## kynu – Kynureninase, Danio rerio

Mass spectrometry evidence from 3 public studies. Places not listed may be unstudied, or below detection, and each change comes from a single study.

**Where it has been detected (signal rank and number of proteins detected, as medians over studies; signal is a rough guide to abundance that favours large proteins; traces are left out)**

liver; #330 of 5200 (1 study)
gastrointestinal tract; #260 of 1700 (1 study)
larval trunk; #4300 of 6800 (1 study)